# PE 34:4

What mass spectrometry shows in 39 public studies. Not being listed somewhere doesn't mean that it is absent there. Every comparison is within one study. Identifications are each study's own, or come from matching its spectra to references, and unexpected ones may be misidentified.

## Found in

* liver (Mus musculus) | 10 studies
* blood plasma (Homo sapiens) | 3 studies
* sciatic nerve (Mus musculus) | 3 studies
* Huh-7 Lok cells (Homo sapiens) | 2 studies
* kidney (Mus musculus) | 2 studies
* skeletal muscle (Mus musculus) | 2 studies
* eggs (Aedes albopictus) | 1 study
* shoot (Arabidopsis thaliana) | 1 study
* leaf (Arabidopsis thaliana) | 1 study
* root (Arabidopsis thaliana) | 1 study
* Huh7 cells (Homo sapiens) | 1 study
* blood serum (Homo sapiens) | 1 study
* GSC 8-11 cells (Homo sapiens) | 1 study
* skeletal muscle (Homo sapiens) | 1 study
* muscle (Homo sapiens) | 1 study
* BT-549 cells (Homo sapiens) | 1 study
* 22Rv1 cells (Homo sapiens) | 1 study
* hepatocytes (Homo sapiens) | 1 study
* umbilical cord blood plasma (Homo sapiens) | 1 study
* cord blood plasma (Homo sapiens) | 1 study
* brain organoids (Homo sapiens) | 1 study
* HCT116 spheroids (Homo sapiens) | 1 study
* HT-29 spheroids (Homo sapiens) | 1 study
* brown adipose tissue (Mus musculus) | 1 study
* feces (Mus musculus) | 1 study
* testis (Mus musculus) | 1 study
* retina (Mus musculus) | 1 study
* blood plasma (Mus musculus) | 1 study
* dorsal root ganglion (Mus musculus) | 1 study
* macrophages (Mus musculus) | 1 study
* epididymal adipose tissue (Mus musculus) | 1 study
* CH12 cells (Mus musculus) | 1 study
* brain (Mus musculus) | 1 study
* mPDAC1 cells (Mus musculus) | 1 study
* pancreatic cancer cells (Mus musculus) | 1 study
* blood plasma (Rattus norvegicus) | 1 study
* distal colon (Rattus norvegicus) | 1 study
* colon (Rattus norvegicus) | 1 study
* intestinal neoplasm (Rattus norvegicus) | 1 study

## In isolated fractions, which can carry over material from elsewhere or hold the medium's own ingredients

* skeletal muscle, mitochondria (Mus musculus) | 1 study

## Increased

* delivery vs first trimester, in maternal blood plasma from pregnant women: 2x (n=56)
* Sob-AM2 chow vs control chow in Cre-positive mice, 18 weeks after tamoxifen, in brain of Plp1-iCKO-Myrf mice: 3.4x (n=8)
* Fads2 knockout vs wild type, in brown adipose tissue of 8-10 week old male C57BL/6J mice: 2.3x (n=3)
* eleostearic acid (25 µM, 8 h) vs vehicle, both with non-targeting siRNA, in human BT-549 breast cancer cells: 7.4x (n=3)
* eleostearic acid (25 µM, 8 h) vs vehicle, both with ACSL1 siRNA, in human BT-549 breast cancer cells: 8.2x (n=3)
* myriocin vs no myriocin, both on trans-fatty-acid high-fat diet, in liver of Ldlr-/- mice: 2x (n=10)
* trans-fatty-acid vs cis-fatty-acid high-fat diet, in liver of Ldlr-/- mice: 4.1x (n=10)
* alpha-eleostearic acid (50 uM, 24 h) vs vehicle, in RPMI, in mouse pancreatic ductal adenocarcinoma mPDAC1 cells cultured in RPMI: 4.6x (n=3)
* alpha-eleostearic acid (50 uM, 24 h) vs vehicle, in TIFM, in mouse pancreatic ductal adenocarcinoma mPDAC1 cells cultured in tumor interstitial fluid medium (TIFM): 13x (n=3)
* alpha-eleostearic acid (50 uM, 24 h) vs vehicle, in TIFM plus arginine, in mouse pancreatic ductal adenocarcinoma mPDAC1 cells cultured in TIFM supplemented with arginine (1.149 mM): 14x (n=3)
* tung oil-BSA vs fatty acid-free BSA, cells in TIFM, in mouse mPDAC1 pancreatic cancer cells cultured in TIFM (tumor interstitial fluid medium): 4.9x (n=3)
* lipid-depleted vs lipid-replete serum, in TIFM, in KrasG12D; Trp53-null mouse pancreatic ductal adenocarcinoma cells (mPDAC1) cultured in TIFM: 3.7x (n=3)

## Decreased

* PTEN and TP53 knockout vs wild type, both 1 month old, in human iPSC-derived brain organoids: 1.7x (n=5)
* fatty acid-enriched medium vs untreated, in cultured primary human hepatocytes: 1.8x (n=4)
* aged (112 weeks) vs young (8 weeks), in liver of male C57BL/6J mice: 2x (n=5)
* Fads2 knockout vs wild type, in testis of 8-10 week old male C57BL/6J mice: 2.6x (n=3)

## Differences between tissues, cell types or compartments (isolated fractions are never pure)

* cord blood vs first trimester maternal plasma, in Homo sapiens: 2.2x lower (n=44)